Title: Drosophila melanogaster 5'-3' exoribonuclease 2 homolog (Rat1)

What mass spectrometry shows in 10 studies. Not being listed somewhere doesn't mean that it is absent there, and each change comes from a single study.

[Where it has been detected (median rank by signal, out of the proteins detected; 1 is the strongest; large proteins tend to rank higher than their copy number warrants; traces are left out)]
embryo; no. 720 of 1600 (1 study)
S2R+ cells; no. 1300 of 4200 (1 study)
larva; no. 2000 of 5100 (2 studies, 1400 to 2700)
prepupa; no. 2600 of 6900 (1 study)
midgut; no. 1600 of 2400 (1 study)
preblastoderm embryo extract; no. 1700 of 2500 (1 study)
whole body; no. 2600 of 4900 (2 studies, 1700 to 3600)
head; no. 3000 of 5800 (2 studies, 2800 to 3100)

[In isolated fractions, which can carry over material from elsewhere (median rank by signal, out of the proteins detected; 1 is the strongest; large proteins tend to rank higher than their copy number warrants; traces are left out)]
L2-4 cells, chromatin; no. 660 of 3400 (1 study)